Title: Proteins of laser-microdissected human epidermis from skin grafts on excised burn wounds, one year after grafting

Patients with deep burns had their damaged skin excised down to the fascia. Adjacent areas of each wound then received no dermal substitute, a permanent artificial dermal matrix, or a temporary dressing that induces granulation tissue, before all were covered with a thin split-thickness graft of the patient's own skin. One year later, biopsies were taken, and the epidermal layer was cut out of tissue sections by laser-capture microdissection for label-free proteomics. This page pools the epidermis from all treatment sites.

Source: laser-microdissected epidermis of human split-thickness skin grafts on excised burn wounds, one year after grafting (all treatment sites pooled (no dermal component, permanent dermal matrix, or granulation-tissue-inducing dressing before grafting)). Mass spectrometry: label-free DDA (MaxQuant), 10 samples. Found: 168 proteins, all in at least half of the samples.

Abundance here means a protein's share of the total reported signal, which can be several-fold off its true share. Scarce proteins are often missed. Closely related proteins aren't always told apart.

Keratin, type I cytoskeletal 10 (KRT10) | 34%
Keratin, type II cytoskeletal 1 (KRT1) | 34%
Keratin, type II cytoskeletal 2 epidermal (KRT2) | 12%
Keratin, type II cytoskeletal 5 (KRT5) | 2.3%
Keratin, type I cytoskeletal 14 (KRT14) | 1.9%
Desmoplakin (DSP) | 0.81%
Desmoglein-1 (DSG1) | 0.78%
Caspase-14 (CASP14) | 0.4%
Keratin, type II cytoskeletal 6C (KRT6C) | 0.35%
Keratin, type I cytoskeletal 16 (KRT16) | 0.33%
Keratin, type I cytoskeletal 17 (KRT17) | 0.31%
Junction plakoglobin (JUP) | 0.3%
Galectin-7 (LGALS7) | 0.25%
Filaggrin-2 (FLG2) | 0.22%
Serpin B12 (SERPINB12) | 0.2%
Protein-glutamine gamma-glutamyltransferase E (TGM3) | 0.19%
Dermcidin (DCD) | 0.17%
Desmocollin-1 (DSC1) | 0.15%
Glyceraldehyde-3-phosphate dehydrogenase (GAPDH) | 0.15%
Protein S100-A7 (S100A7/S100A7A) | 0.15%
Annexin A2 (ANXA2/ANXA2P2) | 0.14%
Prolactin-inducible protein (PIP) | 0.14%
Keratin, type II cytoskeletal 78 (KRT78) | 0.14%
Keratin, type II cytoskeletal 1b (KRT77) | 0.13%
Zinc-alpha-2-glycoprotein (AZGP1) | 0.13%
Alpha-enolase (ENO1) | 0.12%
Tubulin alpha-1B chain (TUBA1B) | 0.11%
Peroxiredoxin-2 (PRDX2) | 0.1%
Bleomycin hydrolase (BLMH) | 0.094%
Serpin B3 (SERPINB3/SERPINB4) | 0.084%
Pyruvate kinase PKM (PKM) | 0.083%
Arginase-1 (ARG1) | 0.076%
Keratin, type I cytoskeletal 13 (KRT13) | 0.074%, detected in 6 of 10
Keratin, type II cytoskeletal 71 (KRT71) | 0.072%
Gasdermin-A (GSDMA) | 0.071%
Vimentin (VIM) | 0.07%, detected in 9 of 10
Keratin, type II cytoskeletal 80 (KRT80) | 0.058%
Catalase (CAT) | 0.058%
Heat shock protein beta-1 (HSPB1) | 0.057%
Thioredoxin (TXN) | 0.056%
Cathepsin D (CTSD) | 0.053%
Actin, cytoplasmic 2 (ACTG1) | 0.051%
Filaggrin (FLG) | 0.046%
Lysozyme C (LYZ) | 0.044%, detected in 8 of 10
Histone H2B type 1-L (H2BC13/H2BC14/H2BC15/…) | 0.043%
Elongation factor 1-alpha 1 (EEF1A1/EEF1A1P5/EEF1A2) | 0.041%
Collagen alpha-3(VI) chain (COL6A3) | 0.041%, detected in 9 of 10
Histone H2A type 1-J (H2AC14/H2AC12/H2AJ/…) | 0.039%, detected in 8 of 10
Protein-glutamine gamma-glutamyltransferase K (TGM1) | 0.037%
Tubulin beta chain (TUBB/TUBB4A/TUBB3) | 0.036%, detected in 9 of 10
Keratin, type I cytoskeletal 23 (KRT23) | 0.034%
Keratin, type II cytoskeletal 6A (KRT6A) | 0.034%
Keratin, type I cuticular Ha1 (KRT31) | 0.033%, detected in 8 of 10
Annexin A1 (ANXA1) | 0.028%, detected in 9 of 10
Keratin, type II cytoskeletal 4 (KRT4) | 0.028%, detected in 9 of 10
Immunoglobulin heavy constant gamma 1 (IGHG1) | 0.028%
Keratin, type II cuticular Hb3 (KRT83) | 0.027%
Epiplakin (EPPK1) | 0.025%, detected in 8 of 10
Triosephosphate isomerase (TPI1) | 0.025%
Peptidyl-prolyl cis-trans isomerase A (PPIA) | 0.023%
Calmodulin-like protein 5 (CALML5) | 0.023%, detected in 8 of 10
Fatty acid-binding protein 5 (FABP5) | 0.022%, detected in 8 of 10
Protein S100-A14 (S100A14) | 0.021%, detected in 8 of 10
Retroviral-like aspartic protease 1 (ASPRV1) | 0.02%, detected in 8 of 10
Immunoglobulin heavy constant alpha 1 (IGHA1/IGHA2) | 0.019%, detected in 8 of 10
Immunoglobulin kappa constant (IGKC) | 0.019%, detected in 9 of 10
Protein S100-A9 (S100A9) | 0.019%, detected in 8 of 10
Myosin-9 (MYH9) | 0.018%
Transketolase (TKT) | 0.018%
Desmocollin-3 (DSC3) | 0.017%
Keratin, type II cuticular Hb6 (KRT86) | 0.016%, detected in 8 of 10
14-3-3 protein sigma (SFN) | 0.016%, detected in 9 of 10
Carboxypeptidase A4 (CPA4) | 0.015%, detected in 8 of 10
Rab GDP dissociation inhibitor beta (GDI2) | 0.015%
Cystatin-A (CSTA) | 0.015%, detected in 8 of 10
Filamin-A (FLNA) | 0.015%, detected in 7 of 10
Purine nucleoside phosphorylase (PNP) | 0.014%, detected in 8 of 10
Protein S100-A11 (S100A11) | 0.014%, detected in 8 of 10
Plakophilin-1 (PKP1) | 0.014%, detected in 8 of 10
Eukaryotic translation initiation factor 6 (EIF6) | 0.013%, detected in 9 of 10
Keratin, type II cytoskeletal 3 (KRT3) | 0.013%, detected in 8 of 10
Hemoglobin subunit beta (HBB) | 0.012%, detected in 8 of 10
Ubiquitin-60S ribosomal protein L40 (UBB) | 0.012%
Tubulin alpha-4A chain (TUBA4A) | 0.011%, detected in 6 of 10
Keratin, type I cytoskeletal 15 (KRT15) | 0.011%, detected in 8 of 10
Tubulin alpha-1A chain (TUBA1A/TUBA3E) | 0.011%, detected in 9 of 10
Extracellular matrix protein 1 (ECM1) | 0.01%, detected in 8 of 10
Heat shock cognate 71 kDa protein (HSPA8/HSPA2) | 0.01%, detected in 9 of 10
Pancreatic adenocarcinoma up-regulated factor (ZG16B) | 0.0096%, detected in 8 of 10
Peroxiredoxin-1 (PRDX1) | 0.009%, detected in 9 of 10
Keratinocyte proline-rich protein (KPRP) | 0.0089%, detected in 7 of 10
Glutathione S-transferase P (GSTP1) | 0.0088%, detected in 8 of 10
Histidine ammonia-lyase (HAL) | 0.0087%, detected in 8 of 10
Keratin, type II cytoskeletal 6B (KRT6B) | 0.0085%, detected in 9 of 10
Malate dehydrogenase, mitochondrial (MDH2) | 0.0081%, detected in 8 of 10
Endoplasmic reticulum chaperone BiP (HSPA5) | 0.0079%, detected in 6 of 10
Phosphoglycerate kinase 1 (PGK1) | 0.0077%, detected in 7 of 10
Plectin (PLEC) | 0.0077%, detected in 8 of 10
Hydroperoxide isomerase ALOXE3 (ALOXE3) | 0.0074%, detected in 9 of 10
ATP synthase F(1) complex subunit alpha, mitochondrial (ATP5F1A) | 0.0071%, detected in 6 of 10
Calpain-1 catalytic subunit (CAPN1) | 0.0071%, detected in 8 of 10
Elongation factor 2 (EEF2) | 0.007%
Dolichyl-diphosphooligosaccharide--protein glycosyltransferase subunit 1 (RPN1) | 0.0065%, detected in 7 of 10
Arachidonate 12-lipoxygenase, 12R-type (ALOX12B) | 0.0063%, detected in 8 of 10
Proteasome subunit alpha type-5 (PSMA5) | 0.0063%, detected in 6 of 10
ATP synthase F(1) complex subunit beta, mitochondrial (ATP5F1B) | 0.0059%, detected in 8 of 10
Lactotransferrin (LTF) | 0.0056%, detected in 7 of 10
L-lactate dehydrogenase A chain (LDHA) | 0.0055%, detected in 8 of 10
Lipocalin-1 (LCN1) | 0.0054%, detected in 7 of 10
Fructose-bisphosphate aldolase A (ALDOA) | 0.0054%, detected in 7 of 10
Keratin, type I cuticular Ha4 (KRT34) | 0.0053%, detected in 7 of 10
Alpha-2-macroglobulin-like protein 1 (A2ML1) | 0.0053%, detected in 7 of 10
Lysosomal acid glucosylceramidase (GBA1) | 0.0053%, detected in 8 of 10
Heterogeneous nuclear ribonucleoprotein A1 (HNRNPA1/HNRNPA1L2) | 0.0052%, detected in 7 of 10
Collagen alpha-1(VI) chain (COL6A1) | 0.0052%, detected in 6 of 10
Keratin, type I cuticular Ha3-II (KRT33B) | 0.005%, detected in 7 of 10
Serpin B7 (SERPINB7) | 0.005%, detected in 9 of 10
Immunoglobulin heavy constant gamma 2 (IGHG2) | 0.005%, detected in 8 of 10
Polymeric immunoglobulin receptor (PIGR) | 0.005%, detected in 7 of 10
NADP-dependent malic enzyme (ME1) | 0.0047%, detected in 6 of 10
Superoxide dismutase [Cu-Zn] (SOD1) | 0.0046%, detected in 7 of 10
Periplakin (PPL) | 0.0046%, detected in 5 of 10
Gamma-glutamyl hydrolase (GGH) | 0.0045%, detected in 7 of 10
Alpha-actinin-1 (ACTN1/ACTN4) | 0.0042%, detected in 8 of 10
Peroxiredoxin-6 (PRDX6) | 0.0042%, detected in 6 of 10
Proteasome subunit alpha type-6 (PSMA6) | 0.0038%, detected in 6 of 10
Gamma-glutamylcyclotransferase (GGCT) | 0.0035%, detected in 8 of 10
Heat shock 70 kDa protein 1A (HSPA1A/HSPA1B) | 0.0034%, detected in 7 of 10
Annexin A5 (ANXA5) | 0.0032%, detected in 6 of 10
Clathrin heavy chain 1 (CLTC) | 0.0032%, detected in 5 of 10
Clusterin (CLU) | 0.0032%, detected in 6 of 10
Transitional endoplasmic reticulum ATPase (VCP) | 0.0032%, detected in 5 of 10
Keratin, type II cytoskeletal 7 (KRT7) | 0.0031%, detected in 5 of 10
Serpin A12 (SERPINA12) | 0.0031%, detected in 7 of 10
Histone H4 (H4C1) | 0.003%, detected in 5 of 10
Corneodesmosin (CDSN) | 0.0029%, detected in 7 of 10
Insulin-degrading enzyme (IDE) | 0.0028%, detected in 5 of 10
Periostin (POSTN) | 0.0028%, detected in 6 of 10
Bifunctional phosphoribosylaminoimidazole carboxylase/phosphoribosylaminoimidazole succinocarboxamide synthetase (PAICS) | 0.0028%, detected in 8 of 10
Short-chain dehydrogenase/reductase family 9C member 7 (SDR9C7) | 0.0028%, detected in 8 of 10
Heat shock protein HSP 90-beta (HSP90AB1/HSP90AA2P/HSP90AA4P/…) | 0.0027%, detected in 6 of 10
Kallikrein-7 (KLK7) | 0.0026%, detected in 5 of 10
Protein POF1B (POF1B) | 0.0026%, detected in 6 of 10
Ribonuclease 7 (RNASE7) | 0.0025%, detected in 7 of 10
Glutaredoxin-1 (GLRX) | 0.0025%, detected in 6 of 10
Galectin-3 (LGALS3) | 0.0025%, detected in 7 of 10
Beta-hexosaminidase subunit beta (HEXB) | 0.0023%, detected in 6 of 10
Alpha-amylase 2B (AMY2B/AMY2A) | 0.0023%, detected in 5 of 10
Prelamin-A/C (LMNA) | 0.0023%, detected in 5 of 10
Complement C3 (C3) | 0.0022%, detected in 5 of 10
Serpin B5 (SERPINB5) | 0.002%, detected in 6 of 10
Xaa-Pro dipeptidase (PEPD) | 0.0018%, detected in 6 of 10
F-actin-capping protein subunit alpha-1 (CAPZA1) | 0.0016%, detected in 5 of 10
ADP-ribosylation factor 1 (ARF1/ARF3) | 0.0015%, detected in 5 of 10
Heterogeneous nuclear ribonucleoproteins A2/B1 (HNRNPA2B1) | 0.0013%, detected in 6 of 10
Collagen alpha-1(VII) chain (COL7A1) | 0.0013%, detected in 5 of 10
Protein-glutamine gamma-glutamyltransferase 5 (TGM5) | 0.0013%, detected in 6 of 10
Glucose-6-phosphate isomerase (GPI) | 0.0013%, detected in 5 of 10
Calmodulin (CALM2) | 0.0011%, detected in 5 of 10
Fascin (FSCN1) | 0.0011%, detected in 5 of 10
Plasminogen activator inhibitor 2 (SERPINB2) | 0.0011%, detected in 6 of 10
Spliceosome RNA helicase DDX39B (DDX39B) | 0.00095%, detected in 5 of 10
Puromycin-sensitive aminopeptidase (NPEPPS) | 0.00088%, detected in 5 of 10
Non-selective voltage-gated ion channel VDAC1 (VDAC1) | 0.00087%, detected in 5 of 10
Methanethiol oxidase (SELENBP1) | 0.00065%, detected in 6 of 10
Immunoglobulin heavy constant gamma 3 (IGHG3) | 0.00062%, detected in 5 of 10
Thymidine phosphorylase (TYMP) | 0.00054%, detected in 5 of 10
Keratin, type II cytoskeletal 79 (KRT79) | 0.00053%, detected in 5 of 10

Values are each protein's share of the total protein signal in the sample, not absolute amounts. The 10 samples come from only 4 patients, with several treatment sites sampled per patient, so they are not 10 independent individuals.